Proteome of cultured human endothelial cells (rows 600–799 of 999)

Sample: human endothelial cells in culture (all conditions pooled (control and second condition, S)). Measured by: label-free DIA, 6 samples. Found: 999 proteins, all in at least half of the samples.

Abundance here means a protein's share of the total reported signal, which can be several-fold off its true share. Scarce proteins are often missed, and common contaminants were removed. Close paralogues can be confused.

600. Thymidylate kinase (DTYMK) — 0.021%
601. N-acetyl-D-glucosamine kinase (NAGK) — 0.021%
602. Prenylcysteine oxidase 1 (PCYOX1) — 0.021%
603. Ribosomal protein L19 (RPL19) — 0.021%
604. 26S proteasome non-ATPase regulatory subunit 2 (PSMD2) — 0.021%
605. Importin subunit beta-1 (KPNB1) — 0.021%
606. Importin subunit alpha (KPNA2) — 0.021%
607. Laminin subunit beta-1 (LAMB1) — 0.021%
608. E3 UFM1-protein ligase 1 (UFL1) — 0.021%
609. Ras GTPase-activating protein-binding protein 1 (G3BP1) — 0.021%
610. 26S proteasome non-ATPase regulatory subunit 8 (PSMD8) — 0.021%
611. Protein SEC13 homolog (SEC13) — 0.021%
612. Programmed cell death protein 6 (PDCD6) — 0.021%
613. Histone deacetylase 2 (HDAC2) — 0.021%
614. Scaffold attachment factor B1 (SAFB) — 0.021%
615. DNA-directed RNA polymerases I and III subunit RPAC1 (POLR1C) — 0.021%
616. Microtubule-associated protein 4 (MAP4) — 0.021%
617. KH domain-containing RNA-binding protein QKI (QKI) — 0.021%
618. Inactive C-alpha-formylglycine-generating enzyme 2 (SUMF2) — 0.021%
619. Serrate RNA effector molecule homolog (SRRT) — 0.02%
620. ADP ribosylation factor 4 (ARF4) — 0.02%
621. NSFL1 cofactor p47 (NSFL1C) — 0.02%
622. NADH dehydrogenase [ubiquinone] 1 alpha subcomplex subunit 6 (NDUFA6) — 0.02%
623. 26S proteasome regulatory subunit 10B (PSMC6) — 0.02%
624. Torsin-1A-interacting protein 1 (TOR1AIP1) — 0.02%
625. Heat shock protein 75 kDa, mitochondrial (TRAP1) — 0.02%
626. 5'-3' exoribonuclease 2 (XRN2) — 0.02%
627. Inorganic pyrophosphatase 2, mitochondrial (PPA2) — 0.02%
628. NADH dehydrogenase [ubiquinone] 1 alpha subcomplex subunit 13 (NDUFA13) — 0.02%
629. Tyrosine--tRNA ligase (YARS1) — 0.02%
630. Programmed cell death 5 (PDCD5) — 0.02%
631. Polysaccharide biosynthesis domain containing 1 (PBDC1) — 0.02%
632. RNA-binding protein FXR1 (FXR1) — 0.02%
633. small monomeric GTPase (RALA) — 0.02%
634. Delta(24)-sterol reductase (DHCR24) — 0.02%
635. Annexin A11 (ANXA11) — 0.02%
636. KH domain-containing, RNA-binding, signal transduction-associated protein 1 (KHDRBS1) — 0.02%
637. Copine-1 (CPNE1) — 0.02%
638. NADH-ubiquinone oxidoreductase 75 kDa subunit, mitochondrial (NDUFS1) — 0.02%
639. AP-1 complex subunit beta-1 (AP1B1) — 0.019%
640. proton-translocating NAD(P)(+) transhydrogenase (NNT) — 0.019%
641. Tubulin beta chain (TUBB6) — 0.019%
642. Monofunctional C1-tetrahydrofolate synthase, mitochondrial (MTHFD1L) — 0.019%
643. Guanine nucleotide-binding protein G(I)/G(S)/G(T) subunit beta-1 (GNB1) — 0.019%
644. Large ribosomal subunit protein eL28 (RPL28) — 0.019%
645. General vesicular transport factor p115 (USO1) — 0.019%
646. Heterochromatin protein 1-binding protein 3 (HP1BP3) — 0.019%
647. Prostaglandin reductase 1 (PTGR1) — 0.019%
648. 60S ribosomal protein L36 (RPL36) — 0.019%
649. Structural maintenance of chromosomes protein (SMC1A) — 0.019%
650. Cleavage and polyadenylation specificity factor subunit 5 (NUDT21) — 0.019%
651. AFG3 like matrix AAA peptidase subunit 2 (AFG3L2) — 0.019%
652. Presequence protease, mitochondrial (PITRM1) — 0.019%
653. Diablo IAP-binding mitochondrial protein (DIABLO) — 0.019%
654. Heterogeneous nuclear ribonucleoprotein U-like protein 1 (HNRNPUL1) — 0.019%
655. ATPase family AAA domain-containing protein 3A (ATAD3A) — 0.019%
656. Nuclear autoantigen Sp-100 (SP100) — 0.019%
657. Exportin-1 (XPO1) — 0.018%
658. 26S proteasome non-ATPase regulatory subunit 6 (PSMD6) — 0.018%
659. Lysine--tRNA ligase (KARS1) — 0.018%
660. Adenylate kinase isoenzyme 1 (AK1) — 0.018%
661. GTPase KRas (KRAS) — 0.018%
662. Platelet-activating factor acetylhydrolase IB subunit alpha1 (PAFAH1B3) — 0.018%
663. NADH dehydrogenase [ubiquinone] iron-sulfur protein 2, mitochondrial (NDUFS2) — 0.018%
664. Paraspeckle component 1 (PSPC1) — 0.018%
665. RNA-binding protein 4 (RBM4) — 0.018%
666. RRP12-like protein (RRP12) — 0.018%
667. SAP domain-containing ribonucleoprotein (SARNP) — 0.018%
668. Canopy FGF signaling regulator 4 (CNPY4) — 0.018%
669. Procollagen-lysine,2-oxoglutarate 5-dioxygenase 1 (PLOD1) — 0.018%
670. Aminoacyl tRNA synthase complex-interacting multifunctional protein 1 (AIMP1) — 0.018%
671. DNA replication licensing factor MCM3 (MCM3) — 0.018%
672. Lanosterol 14-alpha demethylase (CYP51A1) — 0.018%
673. Heat shock protein 105 kDa (HSPH1) — 0.018%
674. Protein RRP5 homolog (PDCD11) — 0.018%
675. Methionine--tRNA ligase, cytoplasmic (MARS1) — 0.018%
676. Ubiquitin carboxyl-terminal hydrolase 5 (USP5) — 0.018%
677. Endoglin (ENG) — 0.018%
678. Ubiquilin-1 (UBQLN1) — 0.018%
679. Ras-related protein Rab-2A (RAB2A) — 0.018%
680. Aldehyde dehydrogenase family 3 member A2 (ALDH3A2) — 0.018%
681. Aspartyl/asparaginyl beta-hydroxylase (ASPH) — 0.018%
682. Calpain small subunit 1 (CAPNS1) — 0.018%
683. Coatomer subunit epsilon (COPE) — 0.018%
684. Serine/threonine-protein phosphatase PP1-alpha catalytic subunit (PPP1CA) — 0.017%
685. Mitochondrial ribosomal protein L13 (MRPL13) — 0.017%
686. Double-stranded RNA-specific adenosine deaminase (ADAR) — 0.017%
687. RNA cytidine acetyltransferase (NAT10) — 0.017%
688. Large ribosomal subunit protein eL33 (RPL35A) — 0.017%
689. Tropomyosin alpha-1 chain (TPM1) — 0.017%
690. GMP synthase [glutamine-hydrolyzing] (GMPS) — 0.017%
691. SUMO-activating enzyme subunit 1 (SAE1) — 0.017%
692. glutamate--tRNA ligase (EPRS1) — 0.017%
693. Serine/threonine-protein phosphatase PGAM5, mitochondrial (PGAM5) — 0.017%
694. Eukaryotic translation initiation factor 3 subunit F (EIF3F) — 0.017%
695. PC4 and SFRS1-interacting protein (PSIP1) — 0.017%
696. Caldesmon (CALD1) — 0.017%
697. GTPase, IMAP family member 4 (GIMAP4) — 0.017%
698. Dynamin-1-like protein (DNM1L) — 0.017%
699. L-xylulose reductase (DCXR) — 0.017%
700. 4-trimethylaminobutyraldehyde dehydrogenase (ALDH9A1) — 0.017%
701. 1,4-alpha-glucan-branching enzyme (GBE1) — 0.017%
702. Cytochrome b-c1 complex subunit 7 (UQCRB) — 0.017%
703. Succinate--CoA ligase [GDP-forming] subunit beta, mitochondrial (SUCLG2) — 0.017%
704. DUF3456 domain-containing protein (F8W031) — 0.016%
705. Coiled-coil-helix-coiled-coil-helix domain containing 3 (CHCHD3) — 0.016%
706. Serine/arginine-rich splicing factor 10 (SRSF10) — 0.016%
707. eIF5-mimic protein 2 (BZW1) — 0.016%
708. Annexin A7 (ANXA7) — 0.016%
709. Mitochondrial import receptor subunit TOM40 homolog (TOMM40) — 0.016%
710. Tight junction protein 2 (TJP2) — 0.016%
711. Ubiquitin-associated protein 2-like (UBAP2L) — 0.016%
712. Fermitin family homolog 3 (FERMT3) — 0.016%
713. Fructose-bisphosphate aldolase (ALDOC) — 0.016%, detected in 5 of 6
714. High mobility group protein B3 (HMGB3) — 0.016%
715. Quinone oxidoreductase (CRYZ) — 0.016%
716. Dihydrolipoyl dehydrogenase, mitochondrial (DLD) — 0.016%
717. Microtubule-actin cross-linking factor 1, isoforms 1/2/3/4/5 (MACF1) — 0.016%
718. DNA-3-methyladenine glycosylase (MPG) — 0.016%
719. Hepatoma-derived growth factor (HDGF) — 0.016%
720. SEC22 homolog B, vesicle trafficking protein (SEC22B) — 0.016%
721. Calcineurin like EF-hand protein 1 (CHP1) — 0.016%
722. Large ribosomal subunit protein mL39 (MRPL39) — 0.016%
723. 26S proteasome regulatory subunit 6B (PSMC4) — 0.016%
724. Endoplasmic reticulum metallopeptidase 1 (ERMP1) — 0.016%
725. Probable ATP-dependent RNA helicase DDX27 (DDX27) — 0.016%
726. Serine-threonine kinase receptor-associated protein (STRAP) — 0.016%
727. Acyl-coenzyme A thioesterase 9, mitochondrial (ACOT9) — 0.016%
728. Very long-chain specific acyl-CoA dehydrogenase, mitochondrial (ACADVL) — 0.016%
729. Alanine--tRNA ligase, cytoplasmic (AARS1) — 0.016%
730. Valine--tRNA ligase (VARS1) — 0.016%
731. Regulator of G-protein signaling 10 (RGS10) — 0.016%
732. Glutathione peroxidase (GPX8) — 0.015%
733. Phenylalanine--tRNA ligase alpha subunit (FARSA) — 0.015%
734. Exosome complex component RRP4 (EXOSC2) — 0.015%
735. Nuclear pore complex protein Nup155 (NUP155) — 0.015%
736. Unconventional myosin-Va (MYO5A) — 0.015%
737. N-alpha-acetyltransferase 10 (NAA10) — 0.015%
738. Prolyl 4-hydroxylase subunit alpha-1 (P4HA1) — 0.015%
739. Stomatin-like protein 2, mitochondrial (STOML2) — 0.015%
740. cAMP-dependent protein kinase type I-alpha regulatory subunit (PRKAR1A) — 0.015%
741. Amino acid transporter heavy chain SLC3A2 (SLC3A2) — 0.015%
742. Beta-galactosidase (GLB1) — 0.015%
743. Succinate--CoA ligase [ADP-forming] subunit beta, mitochondrial (SUCLA2) — 0.015%
744. Cleavage and polyadenylation specificity factor subunit 6 (CPSF6) — 0.015%
745. 26S proteasome non-ATPase regulatory subunit 1 (PSMD1) — 0.015%
746. Apoptosis-inducing factor 1, mitochondrial (AIFM1) — 0.015%
747. 26S proteasome non-ATPase regulatory subunit 4 (PSMD4) — 0.015%
748. Constitutive coactivator of PPAR-gamma-like protein 1 (FAM120A) — 0.015%
749. Eukaryotic translation initiation factor 3 subunit L (EIF3L) — 0.015%
750. Guanine nucleotide-binding protein G(s) subunit alpha isoforms short (GNAS) — 0.015%
751. Signal transducer and activator of transcription 1-alpha/beta (STAT1) — 0.015%
752. Protein flightless-1 homolog (FLII) — 0.015%
753. Dolichyl-diphosphooligosaccharide--protein glycosyltransferase subunit DAD1 (DAD1) — 0.015%
754. RNA cytosine C(5)-methyltransferase NSUN2 (NSUN2) — 0.015%
755. Large ribosomal subunit protein mL43 (MRPL43) — 0.015%
756. Eukaryotic translation initiation factor 3 subunit K (EIF3K) — 0.015%
757. RNA-binding protein 14 (RBM14) — 0.015%
758. Kinectin (KTN1) — 0.015%
759. Translin (TSN) — 0.015%
760. LEM domain-containing protein 2 (LEMD2) — 0.015%
761. Ubiquitin thioesterase OTUB1 (OTUB1) — 0.014%
762. Splicing factor 3A subunit 1 (SF3A1) — 0.014%
763. Cytoplasmic dynein 1 light intermediate chain 2 (DYNC1LI2) — 0.014%
764. Ras-related protein Rab-27A (RAB27A) — 0.014%
765. Tyrosine-protein kinase Lyn (LYN) — 0.014%
766. Large ribosomal subunit protein uL15m (MRPL15) — 0.014%
767. Ubiquitin-like modifier-activating enzyme 6 (UBA6) — 0.014%
768. LIM domain and actin-binding protein 1 (LIMA1) — 0.014%
769. Jupiter microtubule associated homolog 2 (JPT2) — 0.014%
770. Electrogenic aspartate/glutamate antiporter SLC25A12, mitochondrial (SLC25A12) — 0.014%
771. Na(+)/H(+) exchange regulatory cofactor NHE-RF2 (NHERF2) — 0.014%
772. Translocase of inner mitochondrial membrane 44 (TIMM44) — 0.014%
773. NADH dehydrogenase [ubiquinone] 1 beta subcomplex subunit 10 (NDUFB10) — 0.014%
774. Small ribosomal subunit protein uS7 (RPS5) — 0.014%
775. Nucleoporin NUP35 (NUP35) — 0.014%
776. SWI/SNF complex subunit SMARCC2 (SMARCC2) — 0.014%
777. Endoplasmic reticulum aminopeptidase 1 (ERAP1) — 0.014%
778. Mitochondrial import inner membrane translocase subunit TIM50 (TIMM50) — 0.014%, detected in 5 of 6
779. Double-stranded RNA-binding protein Staufen homolog 1 (STAU1) — 0.014%
780. diphosphoinositol-polyphosphate diphosphatase (NUDT4) — 0.014%
781. Chaperone DnaJ C-terminal domain-containing protein (H7C2Y5) — 0.014%
782. Eukaryotic translation initiation factor 3 subunit I (EIF3I) — 0.014%
783. Isocitrate dehydrogenase [NAD] subunit beta, mitochondrial (IDH3B) — 0.014%
784. U2 snRNP-associated SURP motif-containing protein (U2SURP) — 0.013%
785. Cullin-associated NEDD8-dissociated protein 1 (CAND1) — 0.013%
786. Transferrin receptor protein 1 (TFRC) — 0.013%
787. Metastasis-associated protein MTA2 (MTA2) — 0.013%
788. Dolichyl-diphosphooligosaccharide--protein glycosyltransferase subunit MAGT1 (MAGT1) — 0.013%
789. Regulator of nonsense transcripts 1 (UPF1) — 0.013%
790. Coatomer subunit zeta-1 (COPZ1) — 0.013%
791. E3 ubiquitin-protein ligase HUWE1 (HUWE1) — 0.013%
792. STE20-like serine/threonine-protein kinase (SLK) — 0.013%
793. Junction plakoglobin (JUP) — 0.013%
794. Beta-2-syntrophin (SNTB2) — 0.013%
795. Ras-related protein Rab-5C (RAB5C) — 0.013%
796. Puromycin-sensitive aminopeptidase (NPEPPS) — 0.013%
797. NADH dehydrogenase [ubiquinone] flavoprotein 1, mitochondrial (NDUFV1) — 0.013%
798. Nascent polypeptide-associated complex subunit alpha, muscle-specific form (NACA) — 0.013%
799. Cell cycle control protein 50A (TMEM30A) — 0.013%